**Phosphosites dependent on human ULK1 in starved Ulk1/Ulk2-deficient mouse embryonic fibroblasts (rows 1–187 of 749)**

Mouse embryonic fibroblasts lacking ULK1 and ULK2 were rescued with human ULK1 or carried an empty vector, and both were starved for 1 h in HBSS to activate autophagy signalling. ULK1 is the serine/threonine kinase that starts autophagy. Comparing the two lines by SILAC phosphoproteomics points to sites that need its activity.

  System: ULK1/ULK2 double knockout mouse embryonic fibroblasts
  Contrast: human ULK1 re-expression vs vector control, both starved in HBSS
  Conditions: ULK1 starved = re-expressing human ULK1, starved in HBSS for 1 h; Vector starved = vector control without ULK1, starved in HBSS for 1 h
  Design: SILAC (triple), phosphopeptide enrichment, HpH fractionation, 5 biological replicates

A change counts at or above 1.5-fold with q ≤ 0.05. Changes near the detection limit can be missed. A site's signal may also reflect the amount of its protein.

Of 24739 phosphorylation sites compared, 639 were higher and 110 lower in “ULK1 starved” than in “Vector starved”.

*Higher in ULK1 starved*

| gene | residue | protein id | protein name | fold | replicates agreeing |
| --- | --- | --- | --- | --- | --- |
| Vapa | S153 | Q9WV55 | Vesicle-associated membrane protein-associated protein A | 53x | 5/5 |
| Zmpste24 | S244 | Q80W54 | CAAX prenyl protease 1 homolog | 37x | 5/5 |
| Rtn4 | S867 | Q99P72 | Reticulon-4 | 34x | 5/5 |
| Rrbp1 | S167 | Q99PL5 | Ribosome-binding protein 1 | 32x | 5/5 |
| Tmem245 | S874 | B1AZA5 | Transmembrane protein 245 | 30x | 2/2 |
| Tmem245 | S873 | B1AZA5 | Transmembrane protein 245 | 29x | 5/5 |
| Naa30 | S191 | Q8CES0 | N-alpha-acetyltransferase 30 | 29x | 2/2 |
| Cars1 | S390 | Q9ER72 | Cysteine--tRNA ligase, cytoplasmic | 28x | 5/5 |
| Scd2 | S202 | P13011 | Stearoyl-CoA desaturase 2 | 28x | 5/5 |
| Mia2 | S699 | Q91ZV0 | Melanoma inhibitory activity protein 2 | 27x | 5/5 |
| Gprc5a | S294 | Q8BHL4 | Retinoic acid-induced protein 3 | 27x | 4/4 |
| Cyp51a1 | S414 | Q8K0C4 | Lanosterol 14-alpha demethylase | 26x | 5/5 |
| Kif1b | S1054 | Q60575 | Kinesin-like protein KIF1B | 26x | 5/5 |
| Slc1a4 | S4 | O35874 | Neutral amino acid transporter A | 26x | 5/5 |
| Dnajc1 | S361 | Q61712 | DnaJ homolog subfamily C member 1 | 24x | 5/5 |
| Pdxdc1 | S4 | Q99K01 | Pyridoxal-dependent decarboxylase domain-containing protein 1 | 24x | 4/4 |
| Pex19 | S66 | Q8VCI5 | Peroxisomal biogenesis factor 19 | 24x | 5/5 |
| Pex3 | S221 | Q9QXY9 | Peroxisomal biogenesis factor 3 | 24x | 5/5 |
| Kank2 | T371 | Q8BX02 | KN motif and ankyrin repeat domain-containing protein 2 | 23x | 4/4 |
| Map1b | S1518 | P14873 | Microtubule-associated protein 1B | 23x | 5/5 |
| Pkd2 | S699 | O35245 | Polycystin-2 | 22x | 5/5 |
| Srpra | S46 | Q9DBG7 | Signal recognition particle receptor subunit alpha | 22x | 5/5 |
| Stbd1 | S220 | Q8C7E7 | Starch-binding domain-containing protein 1 | 21x | 5/5 |
| Nup98 | S1187 | Q6PFD9 | Nuclear pore complex protein Nup98-Nup96 | 21x | 5/5 |
| Mtdh | T492 | Q80WJ7 | Protein LYRIC | 21x | 5/5 |
| Zfand5 | S107 | O88878 | AN1-type zinc finger protein 5 | 21x | 5/5 |
| Rab18 | S188 | P35293 | Ras-related protein Rab-18 | 20x | 4/4 |
| Flna | S2338 | Q8BTM8 | Filamin-A | 20x | 5/5 |
| Spart | S102 | Q8R1X6 | Spartin | 20x | 2/2 |
| Mrtfb | S901 | P59759 | Myocardin-related transcription factor B | 20x | 2/2 |
| Fmn1 | S1017 | Q05860 | Formin-1 | 19x | 5/5 |
| Lurap1l | S27 | Q8K2P1 | Leucine rich adaptor protein 1-like | 19x | 4/4 |
| Vapa | S124 | Q9WV55 | Vesicle-associated membrane protein-associated protein A | 19x | 2/2 |
| Vapa | S5 | Q9WV55 | Vesicle-associated membrane protein-associated protein A | 19x | 4/4 |
| Mcl1 | S73 | P97287 | Induced myeloid leukemia cell differentiation protein Mcl-1 homolog | 19x | 5/5 |
| Fam91a1 | S332 | Q3UVG3 | Protein FAM91A1 | 18x | 5/5 |
| Pex3 | S222 | Q9QXY9 | Peroxisomal biogenesis factor 3 | 18x | 5/5 |
| Mtor | S920 | Q9JLN9 | Serine/threonine-protein kinase mTOR | 18x | 5/5 |
| Mia3 | S1286 | Q8BI84 | Transport and Golgi organization protein 1 homolog | 17x | 5/5 |
| Birc6 | S550 | O88738 | Dual E2 ubiquitin-conjugating enzyme/E3 ubiquitin-protein ligase BIRC6 | 17x | 5/5 |
| Nes | S1084 | Q6P5H2 | Nestin | 17x | 5/5 |
| Fam136a | S19 | Q9CR98 | Protein FAM136A | 17x | 4/4 |
| Bltp3a | S778 | B2KF50 | Bridge-like lipid transfer protein family member 3A | 17x | 4/4 |
| Fundc2 | S5 | Q9D6K8 | FUN14 domain-containing protein 2 | 17x | 5/5 |
| Ermp1 | S4 | Q3UVK0 | Endoplasmic reticulum metallopeptidase 1 | 17x | 5/5 |
| Rtn4 | S748 | Q99P72 | Reticulon-4 | 17x | 5/5 |
| Lmf2 | S692 | Q8C3X8 | Lipase maturation factor 2 | 17x | 4/4 |
| Huwe1 | S1370 | Q7TMY8 | E3 ubiquitin-protein ligase HUWE1 | 17x | 4/4 |
| Sptan1 | S999 | P16546 | Spectrin alpha chain, non-erythrocytic 1 | 17x | 3/3 |
| Retreg3 | S28 | Q9CQV4 | Reticulophagy regulator 3 | 16x | 4/4 |
| Psmc3 | S40 | O88685 | 26S proteasome regulatory subunit 6A | 16x | 5/5 |
| Kank2 | S372 | Q8BX02 | KN motif and ankyrin repeat domain-containing protein 2 | 16x | 5/5 |
| Stbd1 | S82 | Q8C7E7 | Starch-binding domain-containing protein 1 | 16x | 5/5 |
| Epb41l2 | S153 | O70318 | Band 4.1-like protein 2 | 16x | 5/5 |
| Ndc1 | S397 | Q8VCB1 | Nucleoporin NDC1 | 16x | 5/5 |
| Sun1 | S116 | Q9D666 | SUN domain-containing protein 1 | 16x | 4/4 |
| Golgb1 | S499 | E9PVZ8 | Golgin B1 | 16x | 3/3 |
| Rtn4 | S311 | Q99P72 | Reticulon-4 | 16x | 5/5 |
| Nasp | S208 | Q99MD9 | Nuclear autoantigenic sperm protein | 16x | 4/4 |
| Emd | S117 | O08579 | Emerin | 16x | 5/5 |
| Trip11 | S630 | E9Q512 | Thyroid hormone receptor interactor 11 | 16x | 3/3 |
| Sgpl1 | S139 | Q8R0X7 | Sphingosine-1-phosphate lyase 1 | 16x | 5/5 |
| Rb1cc1 | S237 | Q9ESK9 | RB1-inducible coiled-coil protein 1 | 16x | 5/5 |
| Vapa | S166 | Q9WV55 | Vesicle-associated membrane protein-associated protein A | 15x | 5/5 |
| Gtpbp4 | S422 | Q99ME9 | GTP-binding protein 4 | 15x | 5/5 |
| Golga5 | S580 | Q9QYE6 | Golgin subfamily A member 5 | 15x | 5/5 |
| Irgm1 | S48 | Q60766 | Immunity-related GTPase family M protein 1 | 15x | 5/5 |
| Tmem63a | S329 | Q91YT8 | Mechanosensitive cation channel TMEM63A | 15x | 5/5 |
| Ints4 | S345 | Q8CIM8 | Integrator complex subunit 4 | 15x | 2/2 |
| Arfgap1 | S384 | Q9EPJ9 | ADP-ribosylation factor GTPase-activating protein 1 | 15x | 5/5 |
| Ankrd17 | S152 | Q99NH0 | Ankyrin repeat domain-containing protein 17 | 15x | 4/4 |
| Myof | S1428 | Q69ZN7 | Myoferlin | 15x | 4/4 |
| Vapb | T158 | Q9QY76 | Vesicle-associated membrane protein-associated protein B | 15x | 4/4 |
| Hnrnpc | S214 | Q9Z204 | Heterogeneous nuclear ribonucleoproteins C1/C2 | 15x | 5/5 |
| Akap9 | S2463 | Q70FJ1 | A-kinase anchor protein 9 | 15x | 5/5 |
| Syap1 | S100 | Q9D5V6 | Synapse-associated protein 1 | 15x | 4/4 |
| Myo1d | S6 | Q5SYD0 | Unconventional myosin-Id | 14x | 4/4 |
| Osbpl9 | S314 | A2A8Z1 | Oxysterol-binding protein-related protein 9 | 14x | 5/5 |
| Rrbp1 | S818 | Q99PL5 | Ribosome-binding protein 1 | 14x | 5/5 |
| Hid1 | S616 | Q8R1F6 | Protein HID1 | 14x | 3/3 |
| Pard3 | S154 | Q99NH2 | Partitioning defective 3 homolog | 14x | 4/4 |
| Hnrnph2 | S4 | P70333 | Heterogeneous nuclear ribonucleoprotein H2 | 14x | 5/5 |
| Fkbp8 | S348 | O35465 | Peptidyl-prolyl cis-trans isomerase FKBP8 | 14x | 5/5 |
| Rb1cc1 | T238 | Q9ESK9 | RB1-inducible coiled-coil protein 1 | 14x | 5/5 |
| Soat1 | S10 | Q61263 | Sterol O-acyltransferase 1 | 13x | 4/4 |
| Clptm1 | S461 | Q8VBZ3 | Putative lipid scramblase CLPTM1 | 13x | 5/5 |
| Hgsnat | S234 | Q3UDW8 | Heparan-alpha-glucosaminide N-acetyltransferase | 13x | 5/5 |
| Tmf1 | S540 | B9EKI3 | TATA element modulatory factor | 13x | 5/5 |
| Palm | S87 | Q9Z0P4 | Paralemmin-1 | 13x | 5/5 |
| Ktn1 | S190 | Q61595 | Kinectin | 13x | 5/5 |
| Evc2 | S423 | Q8K1G2 | Limbin | 13x | 4/4 |
| Nes | S977 | Q6P5H2 | Nestin | 13x | 5/5 |
| Itpr3 | S822 | P70227 | Inositol 1,4,5-trisphosphate-gated calcium channel ITPR3 | 13x | 5/5 |
| Specc1 | S436 | Q5SXY1 | Cytospin-B | 13x | 4/4 |

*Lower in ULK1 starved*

| symbol | site | accession | protein | fold | replicates agreeing |
| --- | --- | --- | --- | --- | --- |
| Cdh11 | T791 | P55288 | Cadherin-11 | 25x | 2/2 |
| Kctd12 | S200 | Q6WVG3 | BTB/POZ domain-containing protein KCTD12 | 9.5x | 3/3 |
| Kctd12 | S202 | Q6WVG3 | BTB/POZ domain-containing protein KCTD12 | 7.1x | 5/5 |
| Jph2 | S462 | Q9ET78 | Junctophilin-2 | 5.9x | 4/4 |
| Kctd12 | S178 | Q6WVG3 | BTB/POZ domain-containing protein KCTD12 | 5.8x | 5/5 |
| Mef2c | S222 | Q8CFN5 | Myocyte-specific enhancer factor 2C | 5.3x | 5/5 |
| Dysf | S193 | Q9ESD7 | Dysferlin | 5.1x | 3/3 |
| Dse | T786 | Q8BLI4 | Dermatan-sulfate epimerase | 4.4x | 3/3 |
| Hspa12b | S46 | Q9CZJ2 | Heat shock 70 kDa protein 12B | 4.2x | 5/5 |
| Hspa12b | S25 | Q9CZJ2 | Heat shock 70 kDa protein 12B | 3.9x | 5/5 |
| Irs1 | S307 | P35569 | Insulin receptor substrate 1 | 3.7x | 3/3 |
| Tmf1 | T927 | B9EKI3 | TATA element modulatory factor | 3.2x | 5/5 |
| Tmf1 | S926 | B9EKI3 | TATA element modulatory factor | 3.1x | 5/5 |
| Rnf113a2 | S84 | Q14B01 | Ring finger protein 113A2 | 3x | 4/4 |
| Rb1cc1 | S243 | Q9ESK9 | RB1-inducible coiled-coil protein 1 | 2.8x | 5/5 |
| Pdlim4 | S111 | P70271 | PDZ and LIM domain protein 4 | 2.8x | 5/5 |
| Nsg1 | S169 | Q62092 | Neuronal vesicle trafficking-associated protein 1 | 2.8x | 5/5 |
| Stac | S56 | P97306 | SH3 and cysteine-rich domain-containing protein | 2.7x | 4/4 |
| Lmod1 | S135 | Q8BVA4 | Leiomodin-1 | 2.7x | 5/5 |
| Daam2 | S704 | Q80U19 | Disheveled-associated activator of morphogenesis 2 | 2.7x | 5/5 |
| Tmem245 | S324 | B1AZA5 | Transmembrane protein 245 | 2.7x | 4/4 |
| Gm7694 | S47 | J3QNH8 | Predicted gene 7694 | 2.7x | 4/4 |
| Nav3 | S1248 | Q80TN7 | Neuron navigator 3 | 2.6x | 5/5 |
| Atg9a | S18 | Q68FE2 | Autophagy-related protein 9A | 2.6x | 5/5 |
| Lmod1 | S12 | Q8BVA4 | Leiomodin-1 | 2.5x | 5/5 |
| Pdlim4 | S11 | P70271 | PDZ and LIM domain protein 4 | 2.4x | 4/4 |
| Arhgap6 | S842 | O54834 | Rho GTPase-activating protein 6 | 2.4x | 4/4 |
| Ndrg3 | S361 | Q9QYF9 | Protein NDRG3 | 2.4x | 5/5 |
| Nmd3 | T433 | Q99L48 | 60S ribosomal export protein NMD3 | 2.4x | 5/5 |
| Nab2 | S479 | Q61127 | NGFI-A-binding protein 2 | 2.4x | 5/5 |
| Tns1 | S1599 | E9Q0S6 | Tensin-1 | 2.4x | 5/5 |
| Golgb1 | S2655 | E9PVZ8 | Golgin B1 | 2.3x | 5/5 |
| Calcoco1 | S563 | Q8CGU1 | Calcium-binding and coiled-coil domain-containing protein 1 | 2.3x | 5/5 |
| Cdh11 | S788 | P55288 | Cadherin-11 | 2.3x | 5/5 |
| Tmcc1 | S378 | Q69ZZ6 | Transmembrane and coiled-coil domains protein 1 | 2.2x | 5/5 |
| Plekho2 | S279 | Q8K124 | Pleckstrin homology domain-containing family O member 2 | 2.2x | 5/5 |
| Dlg1 | S573 | Q811D0 | Disks large homolog 1 | 2.2x | 5/5 |
| Ank3 | S830 | G5E8K5 | Ankyrin-3 | 2.2x | 5/5 |
| Bnip3l | S119 | Q9Z2F7 | BCL2/adenovirus E1B 19 kDa protein-interacting protein 3-like | 2.2x | 4/4 |
| Plcb4 | T886 | Q91UZ1 | Phosphoinositide phospholipase C | 2.2x | 5/5 |
| Ints6 | S660 | Q6PCM2 | Integrator complex subunit 6 | 2.2x | 4/4 |
| Golgb1 | S1792 | E9PVZ8 | Golgin B1 | 2.2x | 5/5 |
| Pdlim4 | S165 | P70271 | PDZ and LIM domain protein 4 | 2.2x | 5/5 |
| Pbxip1 | S164 | Q3TVI8 | Pre-B-cell leukemia transcription factor-interacting protein 1 | 2.2x | 5/5 |
| Lmod1 | S550 | Q8BVA4 | Leiomodin-1 | 2.1x | 5/5 |
| Srgap3 | S759 | Q812A2 | SLIT-ROBO Rho GTPase-activating protein 3 | 2.1x | 5/5 |
| Pdlim4 | S107 | P70271 | PDZ and LIM domain protein 4 | 2.1x | 5/5 |
| Gpr107 | S537 | Q8BUV8 | Protein GPR107 | 2.1x | 5/5 |
| Q3TEI4 | S465 | Q3TEI4 | Uncharacterized protein C15orf39 homolog | 2.1x | 5/5 |
| Cacnb2 | S69 | Q8CC27 | Voltage-dependent L-type calcium channel subunit beta-2 | 2x | 5/5 |
| Ldb3 | S123 | Q9JKS4 | LIM domain-binding protein 3 | 2x | 5/5 |
| Rassf1 | S203 | Q99MK9 | Ras association domain-containing protein 1 | 2x | 5/5 |
| Tmem115 | T329 | Q9WUH1 | Transmembrane protein 115 | 2x | 5/5 |
| Ttc7b | S630 | E9Q6P5 | Tetratricopeptide repeat protein 7B | 2x | 5/5 |
| Slc7a7 | S19 | Q9Z1K8 | Y+L amino acid transporter 1 | 2x | 5/5 |
| Nexn | S288 | Q7TPW1 | Nexilin | 2x | 5/5 |
| Kank1 | S325 | E9Q238 | KN motif and ankyrin repeat domains 1 | 2x | 5/5 |
| Epb41l1 | S441 | Q9Z2H5 | Band 4.1-like protein 1 | 2x | 5/5 |
| Ubn2 | S1091 | Q80WC1 | Ubinuclein-2 | 2x | 4/4 |
| Slc38a10 | S866 | Q5I012 | Solute carrier family 38 member 10 | 2x | 5/5 |
| Lrrk2 | S935 | Q5S006 | Leucine-rich repeat serine/threonine-protein kinase 2 | 2x | 5/5 |
| Irx1 | S280 | P81068 | Iroquois-class homeodomain protein IRX-1 | 2x | 5/5 |
| Retreg3 | S313 | Q9CQV4 | Reticulophagy regulator 3 | 2x | 5/5 |
| Crybg1 | T1029 | A0A0G2JG52 | Crystallin beta-gamma domain containing 1 | 1.9x | 5/5 |
| Crybg1 | S502 | A0A0G2JG52 | Crystallin beta-gamma domain containing 1 | 1.9x | 5/5 |
| Kif1b | S1057 | Q60575 | Kinesin-like protein KIF1B | 1.9x | 5/5 |
| Usp47 | S934 | Q8BY87 | Ubiquitin carboxyl-terminal hydrolase 47 | 1.9x | 5/5 |
| Crybg1 | S881 | A0A0G2JG52 | Crystallin beta-gamma domain containing 1 | 1.9x | 5/5 |
| Crybg1 | S490 | A0A0G2JG52 | Crystallin beta-gamma domain containing 1 | 1.9x | 5/5 |
| Slc6a6 | S21 | O35316 | Sodium- and chloride-dependent taurine transporter | 1.9x | 5/5 |
| Tor4a | S92 | Q8BH02 | Torsin-4A | 1.9x | 5/5 |
| Nexn | S436 | Q7TPW1 | Nexilin | 1.9x | 5/5 |
| Top2b | S1511 | Q64511 | DNA topoisomerase 2-beta | 1.9x | 5/5 |
| Fryl | T1960 | F8VQ05 | FRY like transcription coactivator | 1.9x | 5/5 |
| Gle1 | S104 | Q8R322 | mRNA export factor GLE1 | 1.9x | 5/5 |
| Nbeal1 | S1401 | E9PYP2 | Neurobeachin like 1 | 1.9x | 5/5 |
| H1-3 | T18 | P43277 | Histone H1.3 | 1.8x | 5/5 |
| Sorbs1 | S62 | Q62417 | Sorbin and SH3 domain-containing protein 1 | 1.8x | 5/5 |
| Itpr3 | S934 | P70227 | Inositol 1,4,5-trisphosphate-gated calcium channel ITPR3 | 1.8x | 5/5 |
| Tmem245 | S327 | B1AZA5 | Transmembrane protein 245 | 1.8x | 5/5 |
| Ehd2 | S438 | Q8BH64 | EH domain-containing protein 2 | 1.8x | 5/5 |
| Ifnar2 | S403 | O35664 | Interferon alpha/beta receptor 2 | 1.8x | 5/5 |
| Fstl1 | S163 | Q62356 | Follistatin-related protein 1 | 1.8x | 5/5 |
| Tns2 | S1087 | Q8CGB6 | Tensin-2 | 1.8x | 5/5 |
| Retreg3 | S320 | Q9CQV4 | Reticulophagy regulator 3 | 1.8x | 5/5 |
| Retreg3 | S26 | Q9CQV4 | Reticulophagy regulator 3 | 1.8x | 5/5 |
| Mrc2 | S1455 | Q64449 | C-type mannose receptor 2 | 1.8x | 5/5 |
| Tmpo | T74 | Q61033 | Lamina-associated polypeptide 2, isoforms alpha/zeta | 1.8x | 5/5 |
| Tmf1 | S340 | B9EKI3 | TATA element modulatory factor | 1.8x | 5/5 |
| Fam13c | S405 | Q9DBR2 | Protein FAM13C | 1.8x | 5/5 |
| Mtmr2 | S6 | Q9Z2D1 | Phosphatidylinositol-3,5-bisphosphate 3-phosphatase MTMR2 | 1.8x | 5/5 |
| Layn | S299 | Q8C351 | Layilin | 1.8x | 5/5 |
| Tns2 | S1000 | Q8CGB6 | Tensin-2 | 1.7x | 5/5 |

Most of the strongest gains are on proteins of the ER and peroxisomes, including Vapa, Zmpste24, Rtn4, Rrbp1, Tmem245, Pex3, Pex19, Cyp51a1 and Srpra. Changes are mostly increases, as expected when a kinase is added back. Some decreases fall on muscle-type proteins such as Mef2c, Lmod1, Jph2 and dysferlin, which may reflect differences between the two separately derived cell populations rather than ULK1 activity.